Wheel running versus sedentary housing in male mouse quadriceps at ZT4

Male mice were given a running wheel for 8 weeks or housed without one. Quadriceps was collected at ZT4, during the light phase when mice rest, some hours after the night's running.

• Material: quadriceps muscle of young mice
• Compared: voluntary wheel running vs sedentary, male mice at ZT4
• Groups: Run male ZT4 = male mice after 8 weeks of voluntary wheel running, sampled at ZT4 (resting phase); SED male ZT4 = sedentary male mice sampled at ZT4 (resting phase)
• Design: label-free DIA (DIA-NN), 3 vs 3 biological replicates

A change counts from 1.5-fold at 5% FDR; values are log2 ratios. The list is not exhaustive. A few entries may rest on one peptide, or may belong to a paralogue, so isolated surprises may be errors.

Of 5028 proteins compared, none was higher and 1 lower in “Run male ZT4” than in “SED male ZT4”.

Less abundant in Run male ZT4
{"symbol": "Fbp2", "protein id": "P70695", "protein": "Fructose-1,6-bisphosphatase isozyme 2", "log2 ratio": -0.9, "consistent replicates": "3/3"}

Fructose-1,6-bisphosphatase isozyme 2, a gluconeogenic enzyme in muscle, is lower in runners. Its level also differs between the sexes, being higher in females.